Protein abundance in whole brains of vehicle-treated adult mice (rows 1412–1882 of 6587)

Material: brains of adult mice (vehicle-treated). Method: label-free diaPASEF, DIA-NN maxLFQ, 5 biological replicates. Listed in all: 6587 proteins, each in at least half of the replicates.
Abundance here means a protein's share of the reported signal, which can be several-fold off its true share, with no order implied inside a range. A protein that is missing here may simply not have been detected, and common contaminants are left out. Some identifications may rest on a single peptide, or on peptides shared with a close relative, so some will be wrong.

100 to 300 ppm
  Palmitoyl-protein thioesterase ABHD10, mitochondrial (Abhd10)
  Acetyl-CoA carboxylase 1 (Acaca)
  Actin-like protein 6B (Actl6b/Actl6a)
  Actin-related protein 10 (Actr10)
  Actin-related protein 3B (Actr3b/Actr3)
  Glycogen debranching enzyme (Agl)
  AH receptor-interacting protein (Aip)
  A-kinase anchor protein 7 isoform gamma (Akap7)
  Delta-1-pyrroline-5-carboxylate synthase (Aldh18a1)
  Aldehyde dehydrogenase, cytosolic 1 (Aldh1a7/Aldh1a1)
  AP-3 complex subunit sigma-2 (Ap3s2)
  Rho GTPase-activating protein 44 (Arhgap44)
  Rho guanine nucleotide exchange factor 2 (Arhgef2)
  cAMP-regulated phosphoprotein 19 (Arpp19)
  Argininosuccinate lyase (Asl)
  Arginyl-tRNA--protein transferase 1 (Ate1)
  Atlastin-2 (Atl2/Atl1)
  ATP synthase F(0) complex subunit e, mitochondrial (Atp5me)
  ATP synthase peripheral stalk subunit d, mitochondrial (Atp5pd)
  ATP synthase peripheral stalk subunit OSCP, mitochondrial (Atp5po)
  V-type proton ATPase subunit S1 (Atp6ap1)
  Probable phospholipid-transporting ATPase IIA (Atp9a)
  Bisphosphoglycerate mutase (Bpgm)
  BTB/POZ domain-containing protein 17 (Btbd17)
  Calcyclin-binding protein (Cacybp)
  Calumenin (Calu)
  Calcium/calmodulin-dependent protein kinase type 1D (Camk1d)
  Capping protein, Arp2/3 and myosin-I linker protein 2 (Carmil2)
  Serine/threonine-protein kinase MRCK beta (Cdc42bpb)
  Choline O-acetyltransferase (Chat)
  Neural cell adhesion molecule L1-like protein (Chl1)
  Charged multivesicular body protein 7 (Chmp7)
  Cysteine and histidine-rich domain-containing protein 1 (Chordc1)
  Calcineurin B homologous protein 1 (Chp1)
  CLIP-associating protein 2 (Clasp2)
  Clavesin-1 (Clvs1)
  Contactin-2 (Cntn2)
  Bifunctional coenzyme A synthase (Coasy)
  Coatomer subunit alpha (Copa)
  COP9 signalosome complex subunit 5 (Cops5)
  Coronin-7 (Coro7)
  Cytochrome c oxidase subunit 6A1, mitochondrial (Cox6a1)
  Capping protein inhibiting regulator of actin like (Cracdl)
  Quinone oxidoreductase (Cryz)
  Tyrosine-protein kinase CSK (Csk)
  Casein kinase II subunit alpha' (Csnk2a2)
  Cathepsin B (Ctsb)
  Cullin-1 (Cul1)
  NADH-cytochrome b5 reductase 3 (Cyb5r3)
  Cytoplasmic FMR1-interacting protein 1 (Cyfip1)
  Lipoamide acyltransferase component of branched-chain alpha-keto acid dehydrogenase complex, mitochondrial (Dbt)
  DDB1- and CUL4-associated factor 10 (Dcaf10)
  Dynactin subunit 4 (Dctn4)
  Aromatic-L-amino-acid decarboxylase (Ddc)
  Probable ATP-dependent RNA helicase DDX5 (Ddx5)
  Diacylglycerol kinase beta (Dgkb)
  Diacylglycerol kinase iota (Dgki)
  D-glutamate cyclase, mitochondrial (Dglucy)
  ATP-dependent RNA helicase DHX15 (Dhx15)
  Eukaryotic translation initiation factor 2 subunit 3, X-linked (Eif2s3x/Eif2s3y)
  Eukaryotic translation initiation factor 3 subunit L (Eif3l)
  Eukaryotic translation initiation factor 6 (Eif6)
  Mammalian ependymin-related protein 1 (Epdr1)
  Fatty acid-binding protein 5 (Fabp5)
  Fatty acid-binding protein, brain (Fabp7)
  Oxaloacetate tautomerase FAHD1, mitochondrial (Fahd1)
  Fibrinogen gamma chain (Fgg)
  FAD synthase (Flad1)
  Ferritin heavy chain (Fth1)
  Cyclin-G-associated kinase (Gak)
  Glutamate--cysteine ligase catalytic subunit (Gclc)
  Mannose-1-phosphate guanylyltransferase catalytic subunit beta (Gmppb)
  GMP reductase 2 (Gmpr2/Gmpr)
  Metabotropic glycine receptor (Gpr158)
  Eukaryotic peptide chain release factor GTP-binding subunit ERF3B (Gspt2/Gspt1)
  Glutathione S-transferase kappa 1 (Gstk1)
  Guanylyl cyclase C (Gucy2c)
  Glycogenin-1 (Gyg1)
  Hyaluronan and proteoglycan link protein 4 (Hapln4)
  Vigilin (Hdlbp)
  Huntingtin-interacting protein 1-related protein (Hip1r)
  Hexokinase HKDC1 (Hkdc1)
  Non-histone chromosomal protein HMG-17 (Hmgn2)
  Heterogeneous nuclear ribonucleoprotein L-like (Hnrnpll)
  Hippocalcin-like protein 4 (Hpcal4)
  Peroxisomal multifunctional enzyme type 2 (Hsd17b4)
  Huntingtin (Htt)
  Insulin-degrading enzyme (Ide)
  Immunoglobulin superfamily member 21 (Igsf21)
  Protein IMPACT (Impact)
  Inosine-5'-monophosphate dehydrogenase 2 (Impdh2)
  Intersectin-1 (Itsn1/Itsn2)
  Kinesin light chain 2 (Klc2)
  Plastin-2 (Lcp1/Pls3)
  Endoplasmic reticulum junction formation protein lunapark (Lnpk)
  Alpha-2-macroglobulin receptor-associated protein (Lrpap1)
  Leucine-rich repeat-containing protein 47 (Lrrc47)
  Leucine-rich repeat-containing protein 57 (Lrrc57)
  Lymphocyte antigen 6H (Ly6h)
  Core histone macro-H2A.2 (Macroh2a2)
  Microtubule-associated protein 1 light chain 3 beta (Map1lc3b)
  C-Jun-amino-terminal kinase-interacting protein 3 (Mapk8ip3)
  Serine/threonine-protein kinase MARK2 (Mark2)
  Methylcrotonoyl-CoA carboxylase subunit alpha, mitochondrial (Mccc1)
  NAD-dependent malic enzyme, mitochondrial (Me2)
  Glutathione S-transferase 3, mitochondrial (Mgst3)
  Methylmalonyl-CoA mutase, mitochondrial (Mmut)
  Exosome RNA helicase MTR4 (Mtrex)
  Myosin-10 (Myh10)
  Myosin light polypeptide 6 (Myl6/Myl6b)
  NEDD8-activating enzyme E1 regulatory subunit (Nae1)
  Nicotinamide phosphoribosyltransferase (Nampt)
  NADH dehydrogenase [ubiquinone] 1 alpha subcomplex subunit 13 (Ndufa13)
  NADH dehydrogenase [ubiquinone] 1 beta subcomplex subunit 10 (Ndufb10)
  NADH dehydrogenase [ubiquinone] iron-sulfur protein 2, mitochondrial (Ndufs2)
  NADH dehydrogenase [ubiquinone] flavoprotein 1, mitochondrial (Ndufv1)
  Neurofilament medium polypeptide (Nefm)
  Neuroligin-3 (Nlgn3)
  Nucleoside diphosphate kinase 3 (Nme3)
  NPC intracellular cholesterol transporter 2 (Npc2)
  Paralemmin-1 (Palm)
  Protein PALS2 (Pals2)
  Programmed cell death protein 6 (Pdcd6)
  cGMP-dependent 3',5'-cyclic phosphodiesterase (Pde2a)
  PiggyBac transposable element-derived protein 5 (Pgbd5)
  6-phosphogluconolactonase (Pgls)
  Phosphoacetylglucosamine mutase (Pgm3)
  Phosphatase and actin regulator 1 (Phactr1)
  Prohibitin-2 (Phb2)
  Presequence protease, mitochondrial (Pitrm1)
  Phospholipase A-2-activating protein (Plaa)
  Pleckstrin homology domain-containing family O member 1 (Plekho1)
  Protein arginine N-methyltransferase 1 (Prmt1)
  Phosphoribosyl pyrophosphate synthase-associated protein 1 (Prpsap1)
  Exopolyphosphatase PRUNE1 (Prune1)
  26S proteasome non-ATPase regulatory subunit 9 (Psmd9)
  Phosphoserine phosphatase (Psph)
  Receptor-type tyrosine-protein phosphatase gamma (Ptprg)
  Parvalbumin alpha (Pvalb)
  Uncharacterized protein C1orf198 homolog (Q8C3W1)
  Glutamine--tRNA ligase (Qars1)
  Ras-related protein Rab-5C (Rab5c)
  Ras-specific guanine nucleotide-releasing factor 1 (Rasgrf1/Rasgrf2)
  Serine hydrolase RBBP9 (Rbbp9)
  Protein RCC2 (Rcc2)
  Receptor expression-enhancing protein 5 (Reep5)
  Large ribosomal subunit protein eL30 (Rpl30)
  Large ribosomal subunit protein eL32 (Rpl32)
  Regulatory-associated protein of mTOR (Rptor)
  Ras-related GTP-binding protein D (Rragd/Rragc)
  Protein S100-A13 (S100a13)
  Phosphatidylinositol-3-phosphatase SAC1 (Sacm1l)
  Selenocysteine lyase (Scly)
  Sterol carrier protein 2 (Scp2)
  Protein transport protein Sec31A (Sec31a)
  Serine incorporator 1 (Serinc1)
  Alpha-1-antitrypsin 1-1 (Serpina1a/Serpina1c)
  Alpha-1-antitrypsin 1-4 (Serpina1d)
  Leukocyte elastase inhibitor B (Serpinb1b/Serpinb1a)
  SH3-containing GRB2-like protein 3-interacting protein 1 (Sgip1)
  Endophilin-A3 (Sh3gl3)
  NAD-dependent protein deacylase sirtuin-5, mitochondrial (Sirt5)
  Superkiller complex protein 2 (Skic2)
  Electrogenic aspartate/glutamate antiporter SLC25A12, mitochondrial (Slc25a12/Slc25a13)
  Probable proton-coupled zinc antiporter SLC30A3 (Slc30a3)
  Choline transporter-like protein 1 (Slc44a1)
  Sodium-driven chloride bicarbonate exchanger (Slc4a10)
  Stromal membrane-associated protein 2 (Smap2/Smap1)
  SWI/SNF complex subunit SMARCC1 (Smarcc1/Smarcc2)
  Small nuclear ribonucleoprotein-associated protein B (Snrpb)
  Small nuclear ribonucleoprotein E (Snrpe)
  Sorting nexin-2 (Snx2)
  Signal transducing adapter molecule 2 (Stam2/Stam)
  Striatin-3 (Strn3)
  Succinate--CoA ligase [GDP-forming] subunit beta, mitochondrial (Suclg2)
  Synergin gamma (Synrg)
  TFG protein (Tfg)
  Threonine synthase-like 1 (Thnsl1)
  Tenascin (Tnc)
  Mitochondrial import receptor subunit TOM34 (Tomm34)
  Tripeptidyl-peptidase 1 (Tpp1)
  EKC/KEOPS complex subunit Tprkb (Tprkb)
  Trafficking protein particle complex subunit 4 (Trappc4)
  Thioredoxin domain-containing protein 5 (Txndc5)
  Thioredoxin reductase 2, mitochondrial (Txnrd2)
  SUMO-activating enzyme subunit 2 (Uba2)
  UBX domain-containing protein 1 (Ubxn1)
  UDP-glucose:glycoprotein glucosyltransferase 1 (Uggt1)
  Protein unc-13 homolog A (Unc13a)
  Cytochrome b-c1 complex subunit 1, mitochondrial (Uqcrc1)
  Ubiquitin carboxyl-terminal hydrolase 46 (Usp46/Usp12)
  Ubiquitin carboxyl-terminal hydrolase 9X (Usp9x)
  Prefoldin subunit 3 (Vbp1)
  Deubiquitinating protein VCPIP1 (Vcpip1)
  Vacuolar protein sorting-associated protein 16 homolog (Vps16)
  Vacuolar protein sorting-associated protein 33A (Vps33a)
  Vacuolar protein sorting-associated protein 33B (Vps33b)
  von Willebrand factor A domain-containing protein 8 (Vwa8)
  Actin nucleation-promoting factor WASL (Wasl)
  WD repeat and FYVE domain-containing protein 1 (Wdfy1)
  Serine/threonine-protein kinase WNK1 (Wnk1/Wnk2/Wnk3)

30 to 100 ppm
  Alanyl-tRNA editing protein Aarsd1 (Aarsd1)
  Medium-chain specific acyl-CoA dehydrogenase, mitochondrial (Acadm)
  Short-chain specific acyl-CoA dehydrogenase, mitochondrial (Acads)
  Acetylcholinesterase (Ache)
  Gamma-adducin (Add3)
  2-aminoethanethiol dioxygenase (Ado)
  ADP-ribosylhydrolase ARH3 (Adprs)
  Adenylosuccinate synthetase isozyme 2 (Adss2)
  Arf-GAP with GTPase, ANK repeat and PH domain-containing protein 2 (Agap2)
  Arf-GAP domain and FG repeat-containing protein 2 (Agfg2)
  1-acyl-sn-glycerol-3-phosphate acyltransferase gamma (Agpat3)
  Aminoacyl tRNA synthase complex-interacting multifunctional protein 1 (Aimp1)
  Delta-1-pyrroline-5-carboxylate dehydrogenase, mitochondrial (Aldh4a1)
  Alpha-1,3/1,6-mannosyltransferase ALG2 (Alg2)
  Amyloid beta precursor protein binding family B member 1 (Apbb1)
  Amyloid beta precursor like protein 1 (Aplp1)
  DCC-interacting protein 13-alpha (Appl1)
  ADP-ribosylation factor 6 (Arf6)
  Rho GTPase-activating protein 35 (Arhgap35)
  Rho guanine nucleotide exchange factor 7 (Arhgef7)
  PRA1 family protein 3 (Arl6ip5)
  ATP synthase F(0) complex subunit f, mitochondrial (Atp5mf)
  Lys-63-specific deubiquitinase BRCC36 (Brcc3)
  BRI3-binding protein (Bri3bp)
  Serine/threonine-protein kinase BRSK1 (Brsk1)
  Serine/threonine-protein kinase BRSK2 (Brsk2)
  Transcription factor BTF3 homolog 4 (Btf3l4)
  Phospholipid transfer protein C2CD2L (C2cd2l)
  C2 calcium-dependent domain-containing protein 4C (C2cd4c)
  Carbonic anhydrase 14 (Ca14)
  Cytosolic arginine sensor for mTORC1 subunit 2 (Castor2)
  Carbonyl reductase [NADPH] 3 (Cbr3)
  Chromobox protein homolog 3 (Cbx3/Cbx5)
  Cell cycle and apoptosis regulator protein 2 (Ccar2)
  Charged multivesicular body protein 1B2 (Chmp1b2)
  Cytoskeleton-associated protein 5 (Ckap5)
  Clathrin interactor 1 (Clint1)
  CAP-Gly domain-containing linker protein 2 (Clip2)
  CCR4-NOT transcription complex subunit 1 (Cnot1)
  Cannabinoid receptor 1 (Cnr1)
  Ciliary neurotrophic factor receptor subunit alpha (Cntfr)
  Coatomer subunit gamma-2 (Copg2/Copg1)
  2-methoxy-6-polyprenyl-1,4-benzoquinol methylase, mitochondrial (Coq5)
  Ubiquinone biosynthesis monooxygenase COQ6, mitochondrial (Coq6)
  Coronin-2B (Coro2b)
  Cytochrome c oxidase subunit 5A, mitochondrial (Cox5a)
  Copine-5 (Cpne5)
  Peroxisomal carnitine O-octanoyltransferase (Crot)
  Quinone oxidoreductase-like protein 1 (Cryzl1)
  Quinone oxidoreductase-like protein 2 (Cryzl2)
  Exportin-2 (Cse1l)
  CTP synthase 2 (Ctps2)
  Cullin-4A (Cul4a)
  Cullin-4B (Cul4b/Cul4a)
  Cullin-9 (Cul9)
  Serine/threonine-protein kinase DCLK2 (Dclk2)
  Dolichyl-diphosphooligosaccharide--protein glycosyltransferase 48 kDa subunit (Ddost)
  Dehydrogenase/reductase SDR family member 4 (Dhrs4)
  Disks large homolog 4 (Dlg4)
  Developmentally-regulated GTP-binding protein 1 (Drg1)
  Dystrobrevin alpha (Dtna)
  Enoyl-CoA delta isomerase 2 (Eci2)
  Elongation factor 1-delta (Eef1d)
  Eukaryotic translation elongation factor 1 epsilon-1 (Eef1e1)
  Protein EFR3 homolog B (Efr3b)
  116 kDa U5 small nuclear ribonucleoprotein component (Eftud2)
  EH domain-containing protein 1 (Ehd1)
  Eukaryotic translation initiation factor 1 (Eif1/Eif1b)
  Eukaryotic translation initiation factor 2 subunit 1 (Eif2s1)
  Eukaryotic translation initiation factor 3 subunit E (Eif3e)
  Eukaryotic translation initiation factor 3 subunit H (Eif3h)
  Eukaryotic translation initiation factor 4 gamma 2 (Eif4g2)
  Elongator complex protein 5 (Elp5)
  ERI1 exoribonuclease 3 (Eri3)
  Exocyst complex component 2 (Exoc2)
  FAS-associated factor 1 (Faf1)
  Constitutive coactivator of PPAR-gamma-like protein 1 (FAM120A)
  Ferrochelatase, mitochondrial (Fech)
  Filamin-B (Flnb/Flna/Flnc)
  DOMON domain-containing protein FRRS1L (Frrs1l)
  Protein furry homolog (Fry)
  RNA-binding protein FUS (Fus)
  Phospholemman (Fxyd1)
  1,4-alpha-glucan-branching enzyme (Gbe1)
  Lysophospholipase D GDPD1 (Gdpd1)
  GDP-D-glucose phosphorylase 1 (Gdpgp1)
  Golgi to ER traffic protein 4 homolog (Get4)
  Elongation factor G, mitochondrial (Gfm1)
  ADP-ribosylation factor-binding protein GGA3 (Gga3)
  Glutaredoxin-related protein 5, mitochondrial (Glrx5)
  GMP reductase 1 (Gmpr)
  Guanine nucleotide-binding protein subunit alpha-14 (Gna14)
  Guanine nucleotide-binding protein G(olf) subunit alpha (Gnal)
  Alanine aminotransferase 1 (Gpt)
  Glutamate receptor 3 (Gria3)
  Histone H1.4 (H1-4)
  Intracellular hyaluronan-binding protein 4 (Habp4)
  Hepatocyte growth factor-regulated tyrosine kinase substrate (Hgs)
  Heterogeneous nuclear ribonucleoprotein A0 (Hnrnpa0)
  Heterogeneous nuclear ribonucleoprotein U-like protein 1 (Hnrnpul1)
  (3R)-3-hydroxyacyl-CoA dehydrogenase (Hsd17b8)
  Inactive hydroxysteroid dehydrogenase-like protein 1 (Hsdl1)
  Isochorismatase domain-containing protein 1 (Isoc1)
  Kinesin-1 heavy chain (Kif5b)
  Kelch-like protein 22 (Klhl22)
  L-2-hydroxyglutarate dehydrogenase, mitochondrial (L2hgdh)
  Protein lin-7 homolog A (Lin7a)
  Protein lin-7 homolog C (Lin7c/Lin7a)
  Lethal(2) giant larvae protein homolog 1 (Llgl1)
  Acyl-protein thioesterase 2 (Lypla2)
  ADP-ribose glycohydrolase MACROD2 (Macrod2)
  Alpha-mannosidase 2C1 (Man2c1)
  Mesencephalic astrocyte-derived neurotrophic factor (Manf)
  MAP7 domain-containing protein 2 (Map7d2)
  Methionine--tRNA ligase, cytoplasmic (Mars1)
  Methyltransferase-like 26 (Mettl26)
  Misshapen-like kinase 1 (Mink1)
  Mannosyl-oligosaccharide glucosidase (Mogs)
  Mannose-6-phosphate isomerase (Mpi)
  MAGUK p55 subfamily member 3 (Mpp3)
  Myosin phosphatase Rho-interacting protein (Mprip)
  Ras-related protein M-Ras (Mras)
  Large ribosomal subunit protein bL12m (Mrpl12)
  Myocardin-related transcription factor B (Mrtfb)
  Mitochondrial peptide methionine sulfoxide reductase (Msra)
  Metallothionein-3 (Mt3)
  Mitochondrial carrier homolog 2 (Mtch2)
  Microtubule cross-linking factor 3 (Mtcl3)
  Phosphatidylinositol-3-phosphate phosphatase MTMR1 (Mtmr1)
  Phosphatidylinositol-3,5-bisphosphate 3-phosphatase MTMR2 (Mtmr2)
  Myelin expression factor 2 (Myef2)
  NCK-interacting protein with SH3 domain (Nckipsd)
  NADH dehydrogenase [ubiquinone] 1 alpha subcomplex subunit 5 (Ndufa5)
  Acyl carrier protein, mitochondrial (Ndufab1)
  E3 ubiquitin-protein ligase NEDD4-like (Nedd4l)
  Neurofilament heavy polypeptide (Nefh)
  Cysteine desulfurase (Nfs1)
  Deaminated glutathione amidase (Nit1)
  Neuroligin-2 (Nlgn2/Nlgn1)
  NmrA-like family domain-containing protein 1 (Nmral1)
  Nitric oxide synthase 1 (Nos1)
  Nephrin (Nphs1)
  NAD(P)H dehydrogenase [quinone] 1 (Nqo1)
  Neurexin-1 (Nrxn1)
  Neurexin-2 (Nrxn2)
  U8 snoRNA-decapping enzyme (Nudt16)
  Oxysterol-binding protein 1 (Osbp)
  Oxysterol-binding protein-related protein 11 (Osbpl11/Osbpl10)
  Oxysterol-binding protein-related protein 9 (Osbpl9)
  Protein OSCP1 (Oscp1)
  Protein kinase C and casein kinase substrate in neurons protein 2 (Pacsin2)
  Protein-arginine deiminase type-2 (Padi2)
  PALM2-AKAP2 fusion protein (Pakap)
  Phosphatidylethanolamine-binding protein 2 (Pbp2)
  Protein disulfide-isomerase A6 (Pdia6)
  [Pyruvate dehydrogenase [acetyl-transferring]]-phosphatase 1, mitochondrial (Pdp1)
  Phosphoribosylformylglycinamidine synthase (Pfas)
  Peptidyl-prolyl cis-trans isomerase NIMA-interacting 1 (Pin1)
  PITH domain-containing protein 1 (Pithd1)
  1-phosphatidylinositol 4,5-bisphosphate phosphodiesterase eta-2 (Plch2)
  Phospholipid phosphatase 3 (Plpp3)
  Phospholipid phosphatase-related protein type 4 (Plppr4)
  Plexin-A2 (Plxna2/Plxna4)
  Phosphomannomutase 1 (Pmm1)
  NADPH--cytochrome P450 reductase (Por)
  Protein phosphatase 1B (Ppm1b)
  Protein phosphatase inhibitor 2 (Ppp1r2)
  Serine/threonine-protein phosphatase 2A 55 kDa regulatory subunit B gamma isoform (Ppp2r2c)
  Serine/threonine-protein phosphatase 2A 56 kDa regulatory subunit (Ppp2r5d)
  Prolyl endopeptidase-like (Prepl)
  Protein kinase C alpha type (Prkca/Prkcb)
  Proline-rich transmembrane protein 1 (Prrt1)
  26S proteasome non-ATPase regulatory subunit 14 (Psmd14)
  Prostaglandin E synthase 2 (Ptges2)
  Pleiotrophin (Ptn)
  Tyrosine-protein phosphatase non-receptor type 9 (Ptpn9)
  Receptor-type tyrosine-protein phosphatase alpha (Ptpra)
  Receptor-type tyrosine-protein phosphatase S (Ptprs/Ptprd)
  KH domain-containing RNA-binding protein QKI (Qki)
  Ras-related protein Rab-35 (Rab35)
  Ras-related protein Rab-3D (Rab3d/Rap1a/Rap1b)
  Ras-related protein Rab-5B (Rab5b)
  Rab GTPase-binding effector protein 1 (Rabep1)
  Rab GTPase-activating protein 1 (Rabgap1)
  Ral GTPase-activating protein subunit beta (Ralgapb)
  RNA binding protein fox-1 homolog 3 (Rbfox3/Rbfox1)
  Retinol dehydrogenase 14 (Rdh14)
  Regulator of G-protein signaling 6 (Rgs6)
  Regulating synaptic membrane exocytosis protein 1 (Rims1)
  Regulator of microtubule dynamics protein 1 (Rmdn1)
  RNA-binding protein Ro60 (RO60)
  Large ribosomal subunit protein uL13 (Rpl13a)
  Large ribosomal subunit protein eL38 (Rpl38)
  Large ribosomal subunit protein uL6 (Rpl9)
  Dolichyl-diphosphooligosaccharide--protein glycosyltransferase subunit 1 (Rpn1)
  Small ribosomal subunit protein eS25 (Rps25)
  Ras-related GTP-binding protein C (Rragc)
  RuvB-like 2 (Ruvbl2)
  Ryanodine receptor 2 (Ryr2)
  Small COPII coat GTPase SAR1B (Sar1b)
  Secretory carrier-associated membrane protein 1 (Scamp1)
  Sec1 family domain-containing protein 1 (Scfd1)
  Sodium channel regulatory subunit beta-2 (Scn2b)
  Sodium channel protein type 3 subunit alpha (Scn3a/Scn2a)
  Epimerase family protein SDR39U1 (Sdr39u1)
  Protein SEC13 homolog (Sec13)
  SEC14-like protein 2 (Sec14l2)
  SEC24 homolog C, COPII coat complex component (Sec24c)
  Splicing factor 3B subunit 3 (Sf3b3)
  Sideroflexin-5 (Sfxn5)
  Adapter Sh3bgrl (Sh3bgrl)
  SH3 domain-containing kinase-binding protein 1 (Sh3kbp1)
  Vesicular glutamate transporter 2 (Slc17a6)
  Mitochondrial glutamate carrier 1 (Slc25a22)
  Vesicular inhibitory amino acid transporter (Slc32a1)
  Stromal membrane-associated protein 1 (Smap1)
  SWI/SNF complex subunit SMARCC2 (Smarcc2)
  Synaptosomal-associated protein 23 (Snap23/Snap25)
  Staphylococcal nuclease domain-containing protein 1 (Snd1)
  U2 small nuclear ribonucleoprotein A' (Snrpa1)
  Small nuclear ribonucleoprotein Sm D2 (Snrpd2)
  Sorting nexin-30 (Snx30)
  Sorting nexin-6 (Snx6)
  Sperm-associated antigen 1 (Spag1)
  SPARC-like protein 1 (Sparcl1)
  Sphingosine kinase 2 (Sphk2)
  Sorcin (Sri)
  Spermidine synthase (Srm)
  Serine/arginine-rich splicing factor 2 (Srsf2)
  Serine/arginine-rich splicing factor 3 (Srsf3)
  Serine/arginine-rich splicing factor 4 (Srsf4)
  Serine/arginine-rich splicing factor 7 (Srsf7)
  Stromal interaction molecule 1 (Stim1)
  Stathmin-2 (Stmn2)
  Syntaxin-12 (Stx12)
  Syntaxin-7 (Stx7)
  Activated RNA polymerase II transcriptional coactivator p15 (Sub1)
  ATP-dependent RNA helicase SUPV3L1, mitochondrial (Supv3l1)
  Synaptic vesicle glycoprotein 2C (Sv2c/Sv2b)
  Tubulin-specific chaperone A (Tbca)
  Tectonin beta-propeller repeat-containing protein 1 (Tecpr1)
  Rho guanine nucleotide exchange factor TIAM2 (Tiam2)
  Talin-1 (Tln1/Tln2)
  Transmembrane emp24 domain-containing protein 9 (Tmed9)
  Cell cycle control protein 50A (Tmem30a)
  Thioredoxin-related transmembrane protein 2 (Tmx2)
  Transportin-3 (Tnpo3)
  Tropomyosin alpha-4 chain (Tpm4)
  Transcription intermediary factor 1-beta (Trim28)
  Tripartite motif-containing protein 3 (Trim3)
  E3 ubiquitin-protein ligase TRIP12 (Trip12)
  Tetratricopeptide repeat protein 7B (Ttc7b)
  Tubulin--tyrosine ligase-like protein 12 (Ttll12)
  Tubulin alpha chain-like 3 (Tubal3)
  SUMO-conjugating enzyme UBC9 (Ube2i)
  E3 ubiquitin-protein ligase UBR4 (Ubr4)
  Ubiquitin carboxyl-terminal hydrolase isozyme L3 (Uchl3)
  Ubiquitin carboxyl-terminal hydrolase isozyme L4 (Uchl4/Uchl3)
  Ubiquitin-fold modifier-conjugating enzyme 1 (Ufc1)
  Ubiquitin-fold modifier 1 (Ufm1)
  Ubiquinol-cytochrome c reductase complex assembly factor 1 (Uqcc1)
  Cytochrome b-c1 complex subunit 6, mitochondrial (Uqcrh)
  Non-selective voltage-gated ion channel VDAC2 (Vdac2)
  Non-selective voltage-gated ion channel VDAC3 (Vdac3)
  Intermembrane lipid transfer protein VPS13C (Vps13c)
  Vacuolar protein sorting-associated protein 26C (Vps26c)
  Actin-binding protein WASF2 (Wasf2/Wasf1)
  WAS/WASL-interacting protein family member 2 (Wipf2)
  Exportin-7 (Xpo7)
  Zyxin (Zyx)